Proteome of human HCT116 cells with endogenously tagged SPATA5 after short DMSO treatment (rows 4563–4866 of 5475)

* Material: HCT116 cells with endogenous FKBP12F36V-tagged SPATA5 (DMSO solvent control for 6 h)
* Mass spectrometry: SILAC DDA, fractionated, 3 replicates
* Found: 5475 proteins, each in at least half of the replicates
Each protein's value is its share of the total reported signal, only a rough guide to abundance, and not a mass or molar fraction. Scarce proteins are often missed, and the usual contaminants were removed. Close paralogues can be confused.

gene	accession	protein	amount (ppm)	detected in
SNX30	Q5VWJ9	Sorting nexin-30	6.7	3/3
CENPC	Q03188	Centromere protein C	6.7	2/3
FKBP7	Q9Y680	Peptidyl-prolyl cis-trans isomerase FKBP7	6.7	3/3
POLR2D	O15514	DNA-directed RNA polymerase II subunit RPB4	6.7	3/3
FASTKD5	Q7L8L6	FAST kinase domain-containing protein 5, mitochondrial	6.7	3/3
PEX1	O43933	Peroxisomal ATPase PEX1	6.7	2/3
UIMC1	Q96RL1	BRCA1-A complex subunit RAP80	6.7	3/3
AIDA	Q96BJ3	Axin interactor, dorsalization-associated protein	6.7	3/3
MOSPD2	Q8NHP6	Motile sperm domain-containing protein 2	6.7	2/3
VSIR	Q9H7M9	V-type immunoglobulin domain-containing suppressor of T-cell activation	6.7	3/3
SIGMAR1	Q99720	Sigma non-opioid intracellular receptor 1	6.7	3/3
TANC2	Q9HCD6	Protein TANC2	6.7	3/3
SNX17	Q15036	Sorting nexin-17	6.7	2/3
POLR3E	Q9NVU0	DNA-directed RNA polymerase III subunit RPC5	6.7	3/3
FARP2	O94887	FERM, ARHGEF and pleckstrin domain-containing protein 2	6.6	3/3
FOXO3	O43524	Forkhead box protein O3	6.6	3/3
SPG21	Q9NZD8	Maspardin	6.6	3/3
NF2	P35240	Merlin	6.6	3/3
C6orf132	Q5T0Z8	Uncharacterized protein C6orf132	6.6	3/3
ADAM9	Q13443	Disintegrin and metalloproteinase domain-containing protein 9	6.6	3/3
POLR3F	Q9H1D9	DNA-directed RNA polymerase III subunit RPC6	6.6	3/3
RAB43	Q86YS6	Ras-related protein Rab-43	6.6	2/3
GNG7	O60262	Guanine nucleotide-binding protein G(I)/G(S)/G(O) subunit gamma-7	6.6	3/3
FAM32A	Q9Y421	Protein FAM32A	6.6	2/3
GNAQ	P50148	Guanine nucleotide-binding protein G(q) subunit alpha	6.6	3/3
DLG3	Q92796	Disks large homolog 3	6.6	2/3
MED10	Q9BTT4	Mediator of RNA polymerase II transcription subunit 10	6.6	2/3
VPS37A	Q8NEZ2	Vacuolar protein sorting-associated protein 37A	6.6	2/3
PHKG2	P15735	Phosphorylase b kinase gamma catalytic chain, liver/testis isoform	6.6	2/3
TJAP1	Q5JTD0	Tight junction-associated protein 1	6.5	2/3
SLC35F6	Q8N357	Solute carrier family 35 member F6	6.5	2/3
FDX2	Q6P4F2	Ferredoxin-2, mitochondrial	6.5	3/3
POLA2	Q14181	DNA polymerase alpha subunit B	6.5	2/3
HLCS	P50747	Biotin--protein ligase	6.5	2/3
CAAP1	Q9H8G2	Caspase activity and apoptosis inhibitor 1	6.5	2/3
ARHGAP10	A1A4S6	Rho GTPase-activating protein 10	6.5	3/3
ALAS1	P13196	5-aminolevulinate synthase, non-specific, mitochondrial	6.5	2/3
ATF1	P18846	Cyclic AMP-dependent transcription factor ATF-1	6.5	3/3
POLG2	Q9UHN1	DNA polymerase subunit gamma-2	6.5	2/3
N4BP1	O75113	NEDD4-binding protein 1	6.5	2/3
SLC39A6	Q13433	Zinc transporter ZIP6	6.5	2/3
SMAD5	Q99717	Mothers against decapentaplegic homolog 5	6.5	2/3
KTI12	Q96EK9	Protein KTI12 homolog	6.5	2/3
FANCD2	Q9BXW9	Fanconi anemia group D2 protein	6.5	2/3
ITGB5	P18084	Integrin beta-5	6.5	2/3
C19orf47	Q8N9M1	Uncharacterized protein C19orf47	6.5	2/3
CPPED1	Q9BRF8	Serine/threonine-protein phosphatase CPPED1	6.5	3/3
TESK2	Q96S53	Dual specificity testis-specific protein kinase 2	6.4	3/3
YIPF2	Q9BWQ6	Protein YIPF2	6.4	3/3
NMT2	O60551	Glycylpeptide N-tetradecanoyltransferase 2	6.4	3/3
RCC1L	Q96I51	RCC1-like G exchanging factor-like protein	6.4	2/3
BLOC1S1	P78537	Biogenesis of lysosome-related organelles complex 1 subunit 1	6.4	2/3
RMND5A	Q9H871	E3 ubiquitin-protein transferase RMND5A	6.4	3/3
TLE3	Q04726	Transducin-like enhancer protein 3	6.4	2/3
AMN1	Q8IY45	Protein AMN1 homolog	6.4	2/3
C1orf50	Q9BV19	Uncharacterized protein C1orf50	6.4	3/3
NR2F2/NR2F1	P24468	COUP transcription factor 2	6.4	3/3
TRAPPC10	P48553	Trafficking protein particle complex subunit 10	6.4	3/3
MED29	Q9NX70	Mediator of RNA polymerase II transcription subunit 29	6.4	3/3
ARL8A	Q96BM9	ADP-ribosylation factor-like protein 8A	6.3	3/3
N4BP2L2	Q92802	NEDD4-binding protein 2-like 2	6.3	2/3
TCIRG1	Q13488	V-type proton ATPase 116 kDa subunit a 3	6.3	2/3
UBE2C	O00762	Ubiquitin-conjugating enzyme E2 C	6.3	3/3
IFRD2	Q12894	Interferon-related developmental regulator 2	6.3	2/3
YJU2	Q9BW85	Splicing factor YJU2	6.3	2/3
TMED1	Q13445	Transmembrane emp24 domain-containing protein 1	6.3	3/3
HMCES	Q96FZ2	Abasic site processing protein HMCES	6.3	3/3
ANKRD40	Q6AI12	Ankyrin repeat domain-containing protein 40	6.3	3/3
RSRC2	Q7L4I2	Arginine/serine-rich coiled-coil protein 2	6.3	3/3
SCFD2	Q8WU76	Sec1 family domain-containing protein 2	6.3	2/3
RNASEH2B	Q5TBB1	Ribonuclease H2 subunit B	6.3	2/3
ZNF668	Q96K58	Zinc finger protein 668	6.3	2/3
TUT1	Q9H6E5	Speckle targeted PIP5K1A-regulated poly(A) polymerase	6.3	2/3
RAB3D	O95716	Ras-related protein Rab-3D	6.3	3/3
NRDE2	Q9H7Z3	Nuclear exosome regulator NRDE2	6.3	3/3
SHROOM3	Q8TF72	Protein Shroom3	6.3	2/3
SHROOM2	Q13796	Protein Shroom2	6.3	3/3
TRIM3	O75382	Tripartite motif-containing protein 3	6.2	3/3
P4HTM	Q9NXG6	Transmembrane prolyl 4-hydroxylase	6.2	3/3
SLC35B2	Q8TB61	Adenosine 3'-phospho 5'-phosphosulfate transporter 1	6.2	2/3
STXBP6	Q8NFX7	Syntaxin-binding protein 6	6.2	2/3
UGT8	Q16880	2-hydroxyacylsphingosine 1-beta-galactosyltransferase	6.2	2/3
NUSAP1	Q9BXS6	Nucleolar and spindle-associated protein 1	6.2	3/3
SAC3D1	A6NKF1	SAC3 domain-containing protein 1	6.2	3/3
ITM2C	Q9NQX7	Integral membrane protein 2C	6.2	2/3
CNNM3	Q8NE01	Metal transporter CNNM3	6.2	2/3
NAT1	P18440	Arylamine N-acetyltransferase 1	6.2	3/3
CCZ1B/CCZ1	P86790	Vacuolar fusion protein CCZ1 homolog B	6.2	2/3
SMG6	Q86US8	Telomerase-binding protein EST1A	6.2	2/3
NEK7	Q8TDX7	Serine/threonine-protein kinase Nek7	6.2	3/3
USP3	Q9Y6I4	Ubiquitin carboxyl-terminal hydrolase 3	6.2	2/3
NOL12	Q9UGY1	Nucleolar protein 12	6.1	3/3
OBSCN	Q5VST9	Obscurin	6.1	3/3
MICU1	Q9BPX6	Calcium uptake protein 1, mitochondrial	6.1	3/3
CDK17	Q00537	Cyclin-dependent kinase 17	6.1	3/3
WDR6	Q9NNW5	tRNA (34-2'-O)-methyltransferase regulator WDR6	6.1	2/3
FGD6	Q6ZV73	FYVE, RhoGEF and PH domain-containing protein 6	6.1	2/3
RAC3	P60763	Ras-related C3 botulinum toxin substrate 3	6.1	2/3
SULT2B1	O00204	Sulfotransferase 2B1	6.1	2/3
CARNMT1	Q8N4J0	Carnosine N-methyltransferase	6.1	3/3
MED21	Q13503	Mediator of RNA polymerase II transcription subunit 21	6.1	3/3
TRAPPC6B	Q86SZ2	Trafficking protein particle complex subunit 6B	6	3/3
TUBGCP6	Q96RT7	Gamma-tubulin complex component 6	6	2/3
SELENOF	O60613	Selenoprotein F	6	2/3
EREG	O14944	Proepiregulin	6	3/3
MED11	Q9P086	Mediator of RNA polymerase II transcription subunit 11	6	3/3
UBR7	Q8N806	Putative E3 ubiquitin-protein ligase UBR7	6	3/3
DSCC1	Q9BVC3	Sister chromatid cohesion protein DCC1	6	3/3
PRR5-ARHGAP8	B1AHC3	PRR5-ARHGAP8 readthrough	6	2/3
ATPAF2	Q8N5M1	ATP synthase mitochondrial F1 complex assembly factor 2	6	2/3
TCF7L2	Q9NQB0	Transcription factor 7-like 2	6	2/3
STIM2	Q9P246	Stromal interaction molecule 2	6	2/3
VRK2	Q86Y07	Serine/threonine-protein kinase VRK2	6	2/3
SPTBN2	O15020	Spectrin beta chain, non-erythrocytic 2	6	2/3
LAMTOR4	Q0VGL1	Ragulator complex protein LAMTOR4	6	2/3
PET100	P0DJ07	Protein PET100 homolog, mitochondrial	6	2/3
SETD2	Q9BYW2	Histone-lysine N-methyltransferase SETD2	6	2/3
TMEM126B	Q8IUX1	Complex I assembly factor TMEM126B, mitochondrial	6	2/3
SASS6	Q6UVJ0	Spindle assembly abnormal protein 6 homolog	6	2/3
HAUS3	Q68CZ6	HAUS augmin-like complex subunit 3	5.9	2/3
TM7SF2	O76062	Delta(14)-sterol reductase TM7SF2	5.9	3/3
DNTTIP1	Q9H147	Deoxynucleotidyltransferase terminal-interacting protein 1	5.9	2/3
SHKBP1	Q8TBC3	SH3KBP1-binding protein 1	5.9	2/3
YEATS4	O95619	YEATS domain-containing protein 4	5.9	2/3
NHSL1	Q5SYE7	NHS-like protein 1	5.9	3/3
HDAC8	Q9BY41	Histone deacetylase 8	5.9	3/3
NSUN6	Q8TEA1	tRNA (cytosine(72)-C(5))-methyltransferase NSUN6	5.9	2/3
SLIT1	O75093	Slit homolog 1 protein	5.9	3/3
ALS2CL	Q60I27	ALS2 C-terminal-like protein	5.9	2/3
MED9	Q9NWA0	Mediator of RNA polymerase II transcription subunit 9	5.9	3/3
ELP4	Q96EB1	Elongator complex protein 4	5.9	2/3
TAB3	Q8N5C8	TGF-beta-activated kinase 1 and MAP3K7-binding protein 3	5.9	2/3
ERLEC1	Q96DZ1	Endoplasmic reticulum lectin 1	5.9	3/3
CCNL2	Q96S94	Cyclin-L2	5.9	2/3
NSMCE4A	Q9NXX6	Non-structural maintenance of chromosomes element 4 homolog A	5.9	2/3
RABL6	Q3YEC7	Rab-like protein 6	5.9	3/3
LENG9	Q96B70	Leukocyte receptor cluster member 9	5.9	2/3
MT-CYB	P00156	Cytochrome b	5.9	2/3
GTPBP6	O43824	Putative GTP-binding protein 6	5.8	2/3
FNDC3A	Q9Y2H6	Fibronectin type-III domain-containing protein 3A	5.8	2/3
C3orf38	Q5JPI3	Uncharacterized protein C3orf38	5.8	3/3
SMC5	Q8IY18	Structural maintenance of chromosomes protein 5	5.8	2/3
SLC30A9	Q6PML9	Proton-coupled zinc antiporter SLC30A9, mitochondrial	5.8	2/3
TSEN54	Q7Z6J9	tRNA-splicing endonuclease subunit Sen54	5.8	2/3
ACAP2	Q15057	Arf-GAP with coiled-coil, ANK repeat and PH domain-containing protein 2	5.8	2/3
HSPG2	P98160	Basement membrane-specific heparan sulfate proteoglycan core protein	5.8	2/3
STING1	Q86WV6	Stimulator of interferon genes protein	5.8	2/3
E2F3	O00716	Transcription factor E2F3	5.8	3/3
AKAP11	Q9UKA4	A-kinase anchor protein 11	5.8	2/3
CLPTM1L	Q96KA5	Lipid scramblase CLPTM1L	5.8	2/3
HINT3	Q9NQE9	Adenosine 5'-monophosphoramidase HINT3	5.8	3/3
KDM6A	O15550	Lysine-specific demethylase 6A	5.8	3/3
ANXA13	P27216	Annexin A13	5.8	3/3
NDUFB2	O95178	NADH dehydrogenase [ubiquinone] 1 beta subcomplex subunit 2, mitochondrial	5.8	3/3
FYTTD1	Q96QD9	UAP56-interacting factor	5.8	3/3
B4GALT5	O43286	Beta-1,4-galactosyltransferase 5	5.8	3/3
DMAC2L	Q99766	ATP synthase subunit s, mitochondrial	5.8	2/3
NTHL1	P78549	Endonuclease III-like protein 1	5.8	3/3
USP30	Q70CQ3	Ubiquitin carboxyl-terminal hydrolase 30	5.8	2/3
IGSF8	Q969P0	Immunoglobulin superfamily member 8	5.8	2/3
LIG4	P49917	DNA ligase 4	5.7	3/3
CDK6	Q00534	Cyclin-dependent kinase 6	5.7	3/3
MIOS	Q9NXC5	GATOR2 complex protein MIOS	5.7	2/3
TMEM237	Q96Q45	Transmembrane protein 237	5.7	3/3
KCNH4	Q9UQ05	Voltage-gated delayed rectifier potassium channel KCNH4	5.7	2/3
ZNF146	Q15072	Zinc finger protein OZF	5.7	3/3
PTP4A2	Q12974	Protein tyrosine phosphatase type IVA 2	5.7	2/3
RAB4A	P20338	Ras-related protein Rab-4A	5.7	3/3
TRAPPC8	Q9Y2L5	Trafficking protein particle complex subunit 8	5.7	2/3
EPM2AIP1	Q7L775	EPM2A-interacting protein 1	5.7	3/3
RBIS	Q8N0T1	Ribosomal biogenesis factor	5.7	3/3
TPRG1L	Q5T0D9	Tumor protein p63-regulated gene 1-like protein	5.7	2/3
AHCYL2	Q96HN2	Adenosylhomocysteinase 3	5.7	2/3
RAD18	Q9NS91	E3 ubiquitin-protein ligase RAD18	5.7	3/3
POLR1F	Q3B726	DNA-directed RNA polymerase I subunit RPA43	5.7	3/3
EEF1AKMT4/EEF1AKMT4-ECE2	P0DPD7	EEF1A lysine methyltransferase 4	5.7	3/3
CENPB	P07199	Major centromere autoantigen B	5.7	2/3
PACSIN1	Q9BY11	Protein kinase C and casein kinase substrate in neurons protein 1	5.7	3/3
RAP2A	P10114	Ras-related protein Rap-2a	5.7	3/3
HOMER1	Q86YM7	Homer protein homolog 1	5.7	3/3
CHAF1A	Q13111	Chromatin assembly factor 1 subunit A	5.7	2/3
ERG28	Q9UKR5	Ergosterol biosynthetic protein 28 homolog	5.7	3/3
SPEG	Q15772	Striated muscle preferentially expressed protein kinase	5.7	2/3
CCNY	Q8ND76	Cyclin-Y	5.7	2/3
KDM1B	Q8NB78	Lysine-specific histone demethylase 2	5.6	2/3
OCRL	Q01968	Inositol polyphosphate 5-phosphatase OCRL	5.6	2/3
PROM1	O43490	Prominin-1	5.6	3/3
FAM186A	A6NE01	Protein FAM186A	5.6	2/3
PPIP5K2	O43314	Inositol hexakisphosphate and diphosphoinositol-pentakisphosphate kinase 2	5.6	2/3
WDR45B	Q5MNZ6	WD repeat domain phosphoinositide-interacting protein 3	5.6	3/3
GRK2	P25098	Beta-adrenergic receptor kinase 1	5.6	2/3
CCDC85C	A6NKD9	Coiled-coil domain-containing protein 85C	5.6	3/3
ORMDL2	Q53FV1	ORM1-like protein 2	5.6	2/3
ABCB6	Q9NP58	ATP-binding cassette sub-family B member 6	5.6	2/3
STX16	O14662	Syntaxin-16	5.6	2/3
THUMPD2	Q9BTF0	U6 snRNA (guanine-N(2))-methyltransferase THUMPD2	5.6	2/3
FOXJ3	Q9UPW0	Forkhead box protein J3	5.6	3/3
CREG1	O75629	Protein CREG1	5.6	2/3
ZSCAN21	Q9Y5A6	Zinc finger and SCAN domain-containing protein 21	5.6	2/3
KDF1	Q8NAX2	Keratinocyte differentiation factor 1	5.5	3/3
MBP	P02686	Myelin basic protein	5.5	2/3
DUSP11	O75319	RNA/RNP complex-1-interacting phosphatase	5.5	3/3
ASAP2	O43150	Arf-GAP with SH3 domain, ANK repeat and PH domain-containing protein 2	5.5	3/3
PLEKHM2	Q8IWE5	Pleckstrin homology domain-containing family M member 2	5.5	2/3
TOP3A	Q13472	DNA topoisomerase 3-alpha	5.5	3/3
STARD3NL	O95772	STARD3 N-terminal-like protein	5.5	2/3
ATP2A3	Q93084	Sarcoplasmic/endoplasmic reticulum calcium ATPase 3	5.5	2/3
CSNK1G3	Q9Y6M4	Casein kinase I isoform gamma-3	5.5	3/3
PTTG1IP	P53801	Pituitary tumor-transforming gene 1 protein-interacting protein	5.4	2/3
ZFYVE9	O95405	Zinc finger FYVE domain-containing protein 9	5.4	3/3
TNFRSF6B	O95407	Tumor necrosis factor receptor superfamily member 6B	5.4	3/3
ZBTB10	Q96DT7	Zinc finger and BTB domain-containing protein 10	5.4	3/3
NSMCE2	Q96MF7	E3 SUMO-protein ligase NSE2	5.4	2/3
ABHD16A	O95870	Phosphatidylserine lipase ABHD16A	5.4	2/3
CDYL	Q9Y232	Chromodomain Y-like protein	5.4	2/3
EAPP	Q56P03	E2F-associated phosphoprotein	5.4	3/3
SDHAF3	Q9NRP4	Succinate dehydrogenase assembly factor 3, mitochondrial	5.4	3/3
ERN1	O75460	Serine/threonine-protein kinase/endoribonuclease IRE1	5.4	2/3
WASHC3	Q9Y3C0	WASH complex subunit 3	5.4	2/3
PDK2	Q15119	[Pyruvate dehydrogenase (acetyl-transferring)] kinase isozyme 2, mitochondrial	5.4	2/3
ARAF	P10398	Serine/threonine-protein kinase A-Raf	5.4	2/3
USP16	Q9Y5T5	Ubiquitin carboxyl-terminal hydrolase 16	5.4	3/3
SMAD3	P84022	Mothers against decapentaplegic homolog 3	5.4	3/3
LARP1B	Q659C4	La-related protein 1B	5.3	3/3
KATNAL1	Q9BW62	Katanin p60 ATPase-containing subunit A-like 1	5.3	2/3
NDE1	Q9NXR1	Nuclear distribution protein nudE homolog 1	5.3	2/3
AURKB	Q96GD4	Aurora kinase B	5.3	3/3
BSDC1	Q9NW68	BSD domain-containing protein 1	5.3	3/3
TAMM41	Q96BW9	Phosphatidate cytidylyltransferase, mitochondrial	5.3	2/3
RAB3IL1	Q8TBN0	Guanine nucleotide exchange factor for Rab-3A	5.3	2/3
HPSE	Q9Y251	Heparanase	5.3	3/3
FOCAD	Q5VW36	Focadhesin	5.3	3/3
EDEM3	Q9BZQ6	ER degradation-enhancing alpha-mannosidase-like protein 3	5.3	2/3
ZNHIT2	Q9UHR6	Zinc finger HIT domain-containing protein 2	5.3	2/3
SPC24	Q8NBT2	Kinetochore protein Spc24	5.3	3/3
UQCC3	Q6UW78	Ubiquinol-cytochrome-c reductase complex assembly factor 3	5.3	3/3
ZCCHC7	Q8N3Z6	Zinc finger CCHC domain-containing protein 7	5.3	3/3
RRN3	Q9NYV6	RNA polymerase I-specific transcription initiation factor RRN3	5.3	2/3
MGA	Q8IWI9	MAX gene-associated protein	5.3	2/3
MYO5C	Q9NQX4	Unconventional myosin-Vc	5.3	3/3
POLE4	Q9NR33	DNA polymerase epsilon subunit 4	5.2	2/3
MRPL52	Q86TS9	Large ribosomal subunit protein mL52	5.2	2/3
RABIF	P47224	Guanine nucleotide exchange factor MSS4	5.2	3/3
ARHGEF4	E7EV07	Rho guanine nucleotide exchange factor 4	5.2	2/3
WLS	Q5T9L3	Protein wntless homolog	5.2	3/3
BOLA1	Q9Y3E2	BolA-like protein 1	5.2	2/3
RSBN1L	Q6PCB5	Lysine-specific demethylase RSBN1L	5.2	2/3
DICER1	Q9UPY3	Endoribonuclease Dicer	5.2	3/3
TTC21B	A0A7P0TA66	Tetratricopeptide repeat protein 21B	5.2	2/3
SUPT7L	O94864	STAGA complex 65 subunit gamma	5.2	3/3
DNAH1	Q9P2D7	Dynein axonemal heavy chain 1	5.2	3/3
CTDSPL2	Q05D32	CTD small phosphatase-like protein 2	5.2	2/3
TMX3	Q96JJ7	Protein disulfide-isomerase TMX3	5.1	2/3
SIK3	Q9Y2K2	Serine/threonine-protein kinase SIK3	5.1	2/3
E2F4	Q16254	Transcription factor E2F4	5.1	2/3
SERF2	P84101	Small EDRK-rich factor 2	5.1	3/3
SYNRG	Q9UMZ2	Synergin gamma	5.1	3/3
IRF3	Q14653	Interferon regulatory factor 3	5.1	2/3
SIX4	Q9UIU6	Homeobox protein SIX4	5.1	2/3
SUSD2	Q9UGT4	Sushi domain-containing protein 2	5.1	3/3
C2CD2L	O14523	Phospholipid transfer protein C2CD2L	5.1	2/3
CDC23	Q9UJX2	Cell division cycle protein 23 homolog	5.1	2/3
OSBPL5	Q9H0X9	Oxysterol-binding protein-related protein 5	5.1	2/3
MTARC2	Q969Z3	Mitochondrial amidoxime reducing component 2	5.1	3/3
MUL1	Q969V5	Mitochondrial ubiquitin ligase activator of NFKB 1	5.1	2/3
SLC17A5	Q9NRA2	Sialin	5.1	2/3
PRPF18	Q99633	Pre-mRNA-splicing factor 18	5.1	3/3
STAG1	Q8WVM7	Cohesin subunit SA-1	5	3/3
PITPNC1	Q9UKF7	Cytoplasmic phosphatidylinositol transfer protein 1	5	2/3
HYCC1	Q9BYI3	Hyccin	5	2/3
UBL7	Q96S82	Ubiquitin-like protein 7	5	3/3
VPS36	Q86VN1	Vacuolar protein-sorting-associated protein 36	5	2/3
FAM177A1	Q8N128	Protein FAM177A1	5	2/3
TIA1	P31483	Cytotoxic granule associated RNA binding protein TIA1	5	2/3
PPIL2	Q13356	RING-type E3 ubiquitin-protein ligase PPIL2	5	2/3
NCK2	O43639	Cytoplasmic protein NCK2	5	3/3
R3HDM2	Q9Y2K5	R3H domain-containing protein 2	5	2/3
CASP6	P55212	Caspase-6	5	2/3
RAB6B	Q9NRW1	Ras-related protein Rab-6B	4.9	3/3
PDE6D	O43924	Retinal rod rhodopsin-sensitive cGMP 3',5'-cyclic phosphodiesterase subunit delta	4.9	3/3
SLC5A6	Q9Y289	Sodium-dependent multivitamin transporter	4.9	3/3
TMEM65	Q6PI78	Transmembrane protein 65	4.9	2/3
METTL5	Q9NRN9	rRNA N(6)-adenosine-methyltransferase METTL5	4.9	3/3
R3HCC1	Q9Y3T6	R3H and coiled-coil domain-containing protein 1	4.9	2/3
R3HDM1	Q15032	R3H domain-containing protein 1	4.9	2/3
PLEKHH3	Q7Z736	Pleckstrin homology domain-containing family H member 3	4.9	3/3
RABL3	Q5HYI8	Rab-like protein 3	4.9	2/3
DGAT1	O75907	Diacylglycerol O-acyltransferase 1	4.9	2/3
NXT1/NXT2	Q9UKK6	NTF2-related export protein 1	4.9	2/3
BTRC	Q9Y297	F-box/WD repeat-containing protein 1A	4.9	2/3
UQCC6	Q69YU5	Ubiquinol-cytochrome c reductase complex assembly factor 6	4.9	3/3
TDP2	O95551	Tyrosyl-DNA phosphodiesterase 2	4.9	3/3
GALNT2	Q10471	Polypeptide N-acetylgalactosaminyltransferase 2	4.9	3/3
GOLGA1	Q92805	Golgin subfamily A member 1	4.9	2/3
COQ3	Q9NZJ6	Ubiquinone biosynthesis O-methyltransferase, mitochondrial	4.9	2/3
GABPB1	Q06547	GA-binding protein subunit beta-1	4.9	3/3
SMTN	P53814	Smoothelin	4.9	3/3
TAOK2	Q9UL54	Serine/threonine-protein kinase TAO2	4.9	2/3
COL6A2	P12110	Collagen alpha-2(VI) chain	4.9	2/3
F2RL1	P55085	Proteinase-activated receptor 2	4.8	2/3
RRAGA/RRAGB	Q7L523	Ras-related GTP-binding protein A	4.8	2/3
SLC1A4	P43007	Neutral amino acid transporter A	4.8	3/3
ZC3H7B	Q9UGR2	Zinc finger CCCH domain-containing protein 7B	4.8	2/3
TSC1	Q92574	Hamartin	4.8	2/3